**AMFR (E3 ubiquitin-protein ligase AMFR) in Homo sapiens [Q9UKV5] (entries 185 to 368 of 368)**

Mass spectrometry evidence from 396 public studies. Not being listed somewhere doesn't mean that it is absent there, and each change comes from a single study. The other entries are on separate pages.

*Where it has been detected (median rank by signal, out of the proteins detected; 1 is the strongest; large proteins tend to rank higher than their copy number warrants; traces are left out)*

QBI-293 cells: #4400 of 7000 (1 study)
A549-ACE2 cells (Homo sapiens with Severe acute respiratory syndrome coronavirus 2): #4000 of 5700 (1 study)
LPS141 cells: #4300 of 6600 (1 study)
UT-7 cells: #4000 of 5900 (1 study)
iPSC-derived retinal pigment epithelium: #4600 of 7600 (1 study)
HMy2.C1R cells: #4700 of 7700 (1 study)
kidney tubulointerstitium: #4400 of 6800 (1 study)
ovarian tumor: #5000 of 8900 (1 study)
SW480 cells: #4400 of 6900 (5 studies, 2400 to 5400)
retinal pigment epithelium: #4500 of 7100 (1 study)
K029A cells: #4200 of 6300 (1 study)
A549-hACE2 cells: #4400 of 6700 (1 study)
MV4-11 cells: #4800 of 8100 (2 studies, 3400 to 6300)
ovarian clear cell carcinoma cells: #4200 of 6100 (1 study)
D283 Med cells: #5300 of 9600 (1 study)
brain: #4300 of 6300 (1 study)
melanoma: #4600 of 7400 (2 studies, 4300 to 5000)
NALM-6 cells: #4900 of 8100 (1 study)
RC-K8 cells: #4800 of 7800 (1 study)
A549-hACE2 cells (Homo sapiens with Severe acute respiratory syndrome coronavirus 2): #4500 of 6700 (1 study)
SK-N-BE(2) cells: #4800 of 7600 (1 study)
GSC456 glioblastoma stem cells: #4600 of 7000 (1 study)
SW620 cells: #4700 of 7300 (2 studies, 4100 to 5400)
KM12C cells: #4600 of 6800 (1 study)
Merkel cell carcinoma xenograft tumor (Homo sapiens with Mus musculus): #5800 of 11000 (1 study)
lymphoma cell lines: #5300 of 9100 (1 study)
KBM-7 cells: #4900 of 7500 (1 study)
NCI-H1568 cells: #4700 of 7200 (1 study)
hESC-derived organoids: #4800 of 7200 (1 study)
placenta barrier model: #4700 of 7000 (1 study)
MelJuSo cells: #4600 of 6700 (1 study)
fibroblasts (Homo sapiens with Human betaherpesvirus 5): #4700 of 6900 (1 study)
lentoid bodies: #5300 of 8700 (1 study)
iPSC-derived neural cells: #5200 of 8300 (1 study)
SNU-C5 cells (Homo sapiens with Escherichia coli): #5500 of 9100 (1 study)
SNU-C5 cells: #5200 of 8000 (1 study)
kidney tubular epithelial cells: #5600 of 9200 (1 study)
SUM159PT cells: #5000 of 7200 (1 study)
embryonic stem cells: #5600 of 9000 (3 studies, 3300 to 6600)
Huh7 cells (Homo sapiens with Severe acute respiratory syndrome coronavirus 2): #5200 of 7600 (1 study)
gastric cancer cell lines: #5200 of 7500 (1 study)
ARPE-19 cells: #5500 of 8300 (1 study)
COR-L24 cells: #5600 of 8500 (1 study)
colorectal tumor: #6100 of 10000 (1 study)
lung: #6600 of 9800 (2 studies, 5900 to 7300)

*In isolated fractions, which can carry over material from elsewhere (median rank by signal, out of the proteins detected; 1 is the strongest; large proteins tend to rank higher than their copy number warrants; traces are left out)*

HEK293T cells, REEP5-positive ER membrane vesicles: #370 of 3700 (1 study)
HEK293T cells, SEC61b-positive ER membrane vesicles: #320 of 1700 (1 study)
N/TERT keratinocytes, cell surface: #550 of 2800 (1 study)
HEK293 cells, mitochondria: #890 of 7000 (2 studies, 560 to 1200)
retinal pigment epithelium, mitochondria-enriched fraction: #760 of 4100 (1 study)
SHEP21N cells, membranes: #670 of 3200 (1 study)
K562 cells, mitochondria: #860 of 3100 (1 study)
MDA-MB-231 cells, membranes: #1200 of 4300 (1 study)
PC-3 cells, membranes: #1300 of 4600 (1 study)
A549 cells, early endosomes (Homo sapiens with Influenza A virus): #1800 of 7400 (1 study)

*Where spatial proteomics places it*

endoplasmic reticulum: Flp-In 293 cells, liver, HEK293 cells, SGBS adipocytes, THP-1 cells, iNeurons, CFBE41o- cells, A549 cells

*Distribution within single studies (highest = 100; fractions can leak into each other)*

biliary tract cancer cell lines 100, upper aerodigestive tract cancer cell lines 93, central nervous system cancer cell lines 79, urinary tract cancer cells 78, down to pleura cancer cell lines 44
HCC1954 cells 100, HCC70 cells 99, HCC1937 cells 79, BT-549 cells 73, down to SK-BR-3 cells 57
hepatocytes 100, hepatic stellate cells 29, liver sinusoidal endothelial cells 21
SU.86.86 cells 100, KYSE-270 cells 35, TT cells 22, COR-L24 cells 12
fractions of trophectoderm stem cells: nanovesicles 100, whole 32
HLE cells 100, HLF cells 63, SNU-387 cells 55, Huh7 cells 48, down to Hep3B cells 27
SK-MEL-147 cells 100, BLM cells 69, A431 cells 68, NCI-H1975 cells 68, down to MCF7 cells 29
HLE cells 100, HLF cells 62, SNU-387 cells 54, Huh7 cells 48, down to Hep3B cells 26
MOLM-16 cells 100, K562 cells 87, NOMO-1 cells 46
fractions of HEK293T cells: REEP5-positive ER membrane vesicles 100, microsomes 12, whole 5
fractions of HEK293T cells: SEC61b-positive ER membrane vesicles 100, microsomes 14, whole 5
fractions of MDA-MB-231 cells: motile vesicles 100, blebbisomes 56, large extracellular vesicles 40, small extracellular vesicles 3

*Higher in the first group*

22Rv1 prostate cancer cells vs benign RWPE-1 cells, both in MEM — human 22Rv1 prostate cancer cells vs human RWPE-1 benign prostate epithelial cells — 2.4-fold (n=3)
osteogenic induction for 14 days vs growth medium (day 0), mock control cells — human ASC/TERT1 adipose-derived mesenchymal stem cells carrying an empty vector — 2.2-fold (n=3)
EBV infection (4 days) vs uninfected — primary B cells isolated from human peripheral blood and cultured — 1.4-fold (n=3)
rosiglitazone vs solvent control — adipocytes differentiated in culture from stromal vascular fraction cells of human subcutaneous adipose tissue — 2.3-fold (n=7)
gefitinib-resistant HCC827/GR vs parental HCC827 — human HCC827 lung adenocarcinoma cells — 2.3-fold (n=3)
MG132 (from 2 h after infection) vs no MG132, in vaccinia virus infection at 12 h — human HFFF-TERT fibroblasts — 1.5-fold (n=3)
poliovirus (4 h) vs mock — polysomes isolated from human Huh7 cells — quantified only in Polio 4 h (n=3)
Ngn2-induced neurons (18 days) vs hiPSCs — human hiPSC-derived Ngn2-induced neurons vs human hiPSCs — 4.8-fold (n=2)
day 1 vs day 0 of neuronal differentiation — H9 human embryonic stem cells differentiating into induced neurons by NGN2 induction — 1.4-fold (n=2)
day 2 vs day 0 of neuronal differentiation — H9 human embryonic stem cells differentiating into induced neurons by NGN2 induction — 1.4-fold (n=2)
day 17 of differentiation vs day 0 — human induced pluripotent stem cells differentiated into keratinocytes in culture — 1.8-fold (n=5)
day 4 of differentiation vs day 0 iPSCs — human Ff-I01 iPSCs differentiated into hepatocyte-like cells in 2D culture — 1.5-fold (n=2)
day 7 of differentiation vs day 0 iPSCs — human Ff-I01 iPSCs differentiated into hepatocyte-like cells in 2D culture — 4.1-fold (n=3)
day 9 of differentiation vs day 0 iPSCs — human Ff-I01 iPSCs differentiated into hepatocyte-like cells in 2D culture — 3.4-fold (n=3)
day 11 of differentiation vs day 0 iPSCs — human Ff-I01 iPSCs differentiated into hepatocyte-like cells in 2D culture — 3.5-fold (n=3); this study has 3 more such comparisons
ATP6V1E1 knockdown vs non-targeting control — lysosomes isolated by Lyso-IP from human K562 CRISPRi cells (total lysosomal extract) — 1.5-fold (n=3)
50 µM forskolin (24 h) vs ethanol solvent control — human KGN granulosa tumor cells — 1.7-fold (n=3)
CL1-5 cell line vs CL1-0 cell line — membrane proteins from human lung adenocarcinoma cell lines — 2.7-fold (n=3)
3T3-L1A-derived extracellular vesicles (2 µg/ml, 48 h) vs untreated — human MCF-7 breast cancer cells — 2-fold (n=9)
doxycycline-induced EWSR1-FLI1 knockdown vs untreated — human MHH-ES-1 Ewing sarcoma cells with doxycycline-inducible EWSR1-FLI1 shRNA — 1.6-fold (n=3)
M1 polarization (LPS + IFN-gamma) vs M2 polarization (IL-4 + IL-13) — in vitro polarized macrophages derived from blood monocytes of healthy donors — 1.9-fold (n=3)
5 uM brequinar (24 h) vs DMSO — human PaTu-8988T pancreatic cancer cells — 1.3-fold (n=3)
doxycycline-induced EWSR1-FLI1 knockdown vs untreated — human RD-ES Ewing sarcoma cells with doxycycline-inducible EWSR1-FLI1 shRNA — 1.6-fold (n=3)
differentiated vs undifferentiated, wild type — human SH-SY5Y neuroblastoma cells — 2-fold (n=3)
PMA-differentiated M0 macrophages vs undifferentiated THP-1 monocytes — PMA-differentiated human THP-1 macrophages vs human THP-1 cells — 1.5-fold (n=3)
TBXT-inhibiting DARPin D4 vs control DARPin E3_5, both with non-targeting sgRNA — human UM-Chor1 chordoma cells expressing Cas9 — 2.4-fold (n=3)
TBXT-inhibiting DARPin D4 vs control DARPin E3_5, both with IGFBP3 knockout — human UM-Chor1 chordoma cells expressing Cas9 — 1.9-fold (n=3)

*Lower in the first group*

CR-1-31-B (10 nM, 36 h) vs DMSO — human A375 melanoma cells — 1.7-fold (n=4)
SARS-CoV-2 infection (24 h) vs mock — human A549-ACE2 cells — 1.7-fold (n=4)
SARS-CoV-2 infection (24 h) vs uninfected — human A549-ACE2 cells — 1.3-fold (n=2)
SARS-CoV-2 infection (24 h) vs mock — human Calu-3 cells — 1.6-fold (n=3)
cortical organoids (IDMA medium) vs undifferentiated iPSCs — 10-week cortical organoids differentiated from human induced pluripotent stem cells vs human induced pluripotent stem cells (UCLiOO017-A-1 line) — 4.4-fold (n=3)
Torin vs DMSO — cultured human cells (FamC set) — 1.6-fold (n=4)
Torin vs DMSO — cultured human cells (FamB set) — 1.5-fold (n=4)
FBL knockdown vs scrambled control, 96 h — cultured human cells — 1.4-fold (n=3)
GC7 vs untreated — human DU145 prostate cancer cells — 1.7-fold (n=3)
orthochromatic stage vs polychromatophilic stage — FACS-sorted erythroid cells from in vitro differentiation of human CD34+ hematopoietic stem and progenitor cells — 2.1-fold (n=4)
HSV-1 infection 36 h vs 0 h — human gingival fibroblasts cultured in vitro — 1.9-fold (n=3)
HSV-1 infection 48 h vs 0 h — human gingival fibroblasts cultured in vitro — 1.7-fold (n=3)
MRPS27 knockout vs wild type — human HEK293 cells — quantified only in wild-type (n=4)
COX6B1 knockout vs wild type — human HEK293 cells — 1.6-fold (n=3)
hypoxia (1% O2, 1 week) vs normoxia (21% O2) — human HEK293 wild-type cells — 1.7-fold (n=3)
doxycycline-induced SPG7 E409Q vs uninduced (DMSO) — human HEK cells with inducible His-tagged SPG7 — 1.9-fold (n=5)
chronic heat stress 39 °C for 4 days vs 37 °C, Hsp90α knockout — human HEK293T cells — 1.6-fold (n=3)
narciclasine (24 h) vs DMSO — human HMC3 microglial cells — 2.3-fold (n=3)
Torin2 (24 h) vs DMSO — human HMC3 microglial cells — 2-fold (n=3)
Zika virus infection vs mock, in empty-vector control cells — human Huh7.5 hepatoma cells transduced with lentivirus — 54-fold (n=4)
dengue virus 2 infection vs mock, in empty-vector control cells — human Huh7.5 hepatoma cells transduced with lentivirus — 75-fold (n=5)
day 14 of neuronal induction vs undifferentiated iPSCs — human iPSC-derived cells carrying doxycycline-inducible NGN2, cultured feeder-free — 1.6-fold (n=3)
iPSC 201B7 vs parental dermal fibroblasts — human induced pluripotent stem cells 201B7 vs human dermal fibroblasts HDF1388 in culture — 4.4-fold (n=3)
H1N1 (MOI 5, 48 h) vs mock infection — human iPSC-derived (KOLF2.1J) neurons differentiated for 21 days — 1.7-fold (n=3)
H1N1 (MOI 5, 5 days) vs mock infection — human iPSC-derived (KOLF2.1J) neurons differentiated for 21 days — 1.8-fold (n=3)
HSV-1 (MOI 0.1, 5 days) vs mock infection — human iPSC-derived (KOLF2.1J) neurons differentiated for 21 days — 2.2-fold (n=3)
HSV-1 (MOI 1, 5 days) vs mock infection — human iPSC-derived (KOLF2.1J) neurons differentiated for 21 days — 2-fold (n=3)
tamoxifen-resistant (TAMR) vs parental, both serum-starved and unstimulated — human MCF7 breast cancer cells — 3.7-fold (n=3)
radioresistant vs parental (radiosensitive) — human MDA-MB-231 triple-negative breast cancer cells — 1.6-fold (n=3)
doxycycline-induced CDS2 knockout vs DMSO vehicle — human OMM2.5 uveal melanoma cells expressing Cas9 with a doxycycline-inducible CDS2 sgRNA — 1.3-fold (n=3)
500 nM brequinar (7 days) vs DMSO — human PaTu-8902 pancreatic cancer cells — 1.3-fold (n=3)
5 uM brequinar (7 days) vs DMSO — human PaTu-8902 pancreatic cancer cells — 2.1-fold (n=3)
compound T (48 h) vs DMSO — human PC3 cells — 2.8-fold (n=3)
temozolomide for 3 days vs untreated — human U251 glioblastoma cells under continuous temozolomide treatment — 1.7-fold (n=5)
temozolomide for 6 days vs untreated — human U251 glioblastoma cells under continuous temozolomide treatment — 1.8-fold (n=5)
temozolomide for 10 days vs untreated — human U251 glioblastoma cells under continuous temozolomide treatment — 1.6-fold (n=5)
temozolomide for 13 days vs untreated — human U251 glioblastoma cells under continuous temozolomide treatment — 1.6-fold (n=5)
DON plus prostratin vs untreated — human U937 promonocytic cells — 1.3-fold (n=3)

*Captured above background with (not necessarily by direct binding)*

FLAG-SPSB1 pull-down vs empty vector pull-down — anti-FLAG pull-downs from human 293FT cells — quantified only in SPSB1 bait (n=4)
HA-SARS-CoV-2 NSP6 pull-down vs control pull-down — anti-HA pull-downs from human A549 cells expressing HA-tagged viral proteins — quantified only in SARS2 NSP6 (n=4)
HA-SARS-CoV ORF3b pull-down vs control pull-down — anti-HA pull-downs from human A549 cells expressing HA-tagged viral proteins — quantified only in SARS ORF3b (n=4)
RPAP3 BioID vs EGFP BioID, with FBS — streptavidin pull-downs of BioID-labelled proteins from human Flp-In T-REx 293 cells — quantified only in RPAP3 FBS (n=3)
wild-type iRhom2-3xHA pull-down vs GFP control — anti-HA immunoprecipitates from human HEK293 cells stably expressing GFP or HA-tagged mouse iRhom2 — quantified only in wild-type iRhom2 (n=3)
SLC6A8 wild-type pull-down vs GFP alone — Strep-Tactin pull-downs from human HEK293 Jump-In cells expressing Strep-HA tagged bait — quantified only in SLC6A8 WT (n=2)
SLC4A2 pull-down vs GFP alone — StrepTactin pull-downs from doxycycline-induced human HEK 293 cells overexpressing a Strep-HA-tagged bait — quantified only in SLC4A2 (n=2)
ALFA-calnexin pull-down vs empty vector pull-down — anti-ALFA pull-downs from human HEK293T CNX knockout cells — quantified only in ALFA-CNX (n=3)
ARL6IP1 homodimer (V1-ARL6IP1/V2-ARL6IP1) pull-down vs Venus control — GFP-Trap pull-downs from human HEK293T cells transiently expressing split-Venus constructs — quantified only in ARL6IP1 homodimer (n=3)
ARL6IP1-FAM134B heterodimer (V1-ARL6IP1/V2-FAM134B) pull-down vs Venus control — GFP-Trap pull-downs from human HEK293T cells transiently expressing split-Venus constructs — quantified only in Heterodimer (n=3)
FAM134C homodimer pull-down vs Venus fragments alone — anti-GFP pull-downs from human HEK293T cells transiently expressing split-Venus fragments — quantified only in FAM134C homodimer (n=3)
FAM134B BiCAP pull-down vs control vector pull-down, both with Torin 1 — anti-GFP BiCAP pull-downs from human HEK293T cells co-expressing V1 and V2 constructs — quantified only in FAM134B Torin (n=3)
GPER1-APEX2 proximity labelling vs APEX2-NES control — streptavidin pull-downs of biotinylated proteins from human HEK293T cells transiently expressing APEX2 fusion proteins — 2.8-fold (n=3)
GPER1-APEX2 with estradiol vs APEX2-NES control — streptavidin pull-downs of biotinylated proteins from human HEK293T cells transiently expressing APEX2 fusion proteins — 2.8-fold (n=3)
ER-tag anti-HA IP vs control-tag IP — human HEK293T cells expressing EMC3-mScarlet epitope-tag constructs — quantified only in ER IP (n=3)
PRICKLE2 miniTurboID vs miniTurboID alone — streptavidin pull-downs of biotinylated proteins from human HEK293 T-REx cells expressing miniTurboID-V5 — 3.5-fold (n=5)
PRICKLE3 miniTurboID vs miniTurboID alone — streptavidin pull-downs of biotinylated proteins from human HEK293 T-REx cells expressing miniTurboID-V5 — 4.1-fold (n=5)
wild-type envelope pull-down vs control pull-down — anti-FLAG pull-downs from human Huh7 cells expressing FLAG-tagged dengue virus envelope protein — quantified only in Huh7 WT E (n=3)
E273T envelope pull-down vs control pull-down — anti-FLAG pull-downs from human Huh7 cells expressing FLAG-tagged dengue virus envelope protein — quantified only in Huh7 E273T (n=3)
HA-tagged VCP pull-down vs empty-vector control pull-down, mock-infected — anti-HA pull-downs from human Huh7.5 hepatoma cells — quantified only in VCP mock (n=5)
mEGFP-SEC22B pull-down vs mEGFP alone pull-down — GFP-Trap pull-downs from lentivirally transduced human HUVECs — quantified only in SEC22B-GFP (n=3)
GFP-TSPN6 pull-down vs GFP alone — anti-GFP pull-downs from human MCF-7 cells overexpressing GFP-tagged proteins vs anti-GFP pull-downs from human MCF-7 cells overexpressing GFP — quantified only in GFP-TSPN6 (n=4)
Flag-UBL3 pull-down vs Flag empty vector — anti-FLAG pull-downs from human MDA-MB-231 cells — quantified only in Flag-UBL3 (n=3)
Flag-UBL3 pull-down vs Flag-UBL3 C113/114A mutant pull-down — anti-FLAG pull-downs from human MDA-MB-231 cells — quantified only in Flag-UBL3 (n=3)
HILPDA-TurboID pull-down vs NES-TurboID pull-down — streptavidin pull-downs from human RCC4 clear cell renal carcinoma cells expressing TurboID fusions — 2.5-fold (n=2)
GFP-FAM134B pull-down vs GFP alone — anti-GFP pull-downs from human U2OS cells — quantified only in FAM134B DMSO (n=3)
surface-biotinylated capture vs control capture, normoxia — streptavidin pull-downs from human U87MG glioma cells — quantified only in Surface normoxia (n=3)

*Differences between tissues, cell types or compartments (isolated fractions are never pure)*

membrane/organelle fraction vs cytosol, resting cells — Homo sapiens CD4+ T cells — 3.4-fold higher (n=3)
microsomes vs cell lysate — human HEK293T cells expressing cleavable epitope-tagged REEP5 — 2.1-fold higher (n=3)
microsomes vs cell lysate — human HEK293T cells expressing cleavable epitope-tagged SEC61b — 2.4-fold higher (n=3)
hepatic stellate cells vs hepatocytes — Homo sapiens — 3-fold lower (n=3)
HLE cells vs PH5CH hepatocytes — Homo sapiens — 2.3-fold higher (n=3)
liver sinusoidal endothelial cells vs hepatocytes — Homo sapiens — 4.9-fold lower (n=3)
MoVes vs small EVs — extracellular vesicles from human MDA-MB-231 breast cancer cells — 39-fold higher (n=3)

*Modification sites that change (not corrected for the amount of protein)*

S509 phosphorylation (Q9UKV5): 10% serum (10 min) vs untreated — human ML-1 cells — 2.7-fold higher (n=4)
S509 phosphorylation (Q9UKV5): okadaic acid vs untreated — human retinal pigment epithelial cells — 1.9-fold higher (n=3)
S516 phosphorylation (Q9UKV5): 10% serum (10 min) vs untreated — human BT-474 cells — 1.7-fold higher (n=4)
S516 phosphorylation (Q9UKV5): 10% serum (10 min) vs untreated — human DLD-1 cells — 2.5-fold higher (n=4)
S516 phosphorylation (Q9UKV5): copanlisib (24 h) vs vehicle control (24 h) — human pancreatic ductal adenocarcinoma cells — 2.3-fold lower (n=3)
S516 phosphorylation (Q9UKV5): copanlisib plus subasumstat (24 h) vs vehicle control (24 h) — human pancreatic ductal adenocarcinoma cells — 2.1-fold lower (n=3)
S522 phosphorylation (Q9UKV5): 2 µM rosiglitazone vs solvent control — differentiated human SGBS adipocytes at day 12 — 4.4-fold higher (n=4)
S523 phosphorylation (Q9UKV5): HBSS starvation (1 h) vs fed DMEM — human A549 cells — 1.6-fold lower (n=6)
S523 phosphorylation (Q9UKV5): LB-100 (4 µM, 12 h) vs untreated — human SW-480 colorectal adenocarcinoma cells — 1.6-fold lower (n=4)
S542 phosphorylation (Q9UKV5): 30 min anti-IgM stimulation vs unstimulated, both with DMSO solvent — human BL-2 Burkitt lymphoma cells — 2.3-fold higher (n=2)
S542 phosphorylation (Q9UKV5): 10% serum (10 min) vs untreated — human BT-474 cells — 2.2-fold higher (n=4)
S542 phosphorylation (Q9UKV5): 10% serum (10 min) vs untreated — human cardiac myocytes (HCM) in culture — 7.1-fold higher (n=4)
S542 phosphorylation (Q9UKV5): 10% serum (10 min) vs untreated — human DLD-1 cells — 2.7-fold higher (n=4)
S542 phosphorylation (Q9UKV5): MRTX1257 (24 h) vs DMSO — human NCI-H358 lung cancer cells — 2-fold lower (n=4)
S542 phosphorylation (Q9UKV5): 10% serum (10 min) vs untreated — human ML-1 cells — 1.9-fold higher (n=4)
S542 phosphorylation (Q9UKV5): z-VAD-FMK added to carfilzomib vs carfilzomib alone — human MM.1S multiple myeloma cells — 4.5-fold higher (n=3)
S542 phosphorylation (Q9UKV5): vvDD-IL2 vaccinia virus infection vs mock — human PANC-1 pancreatic carcinoma cells — 1.7-fold higher (n=4)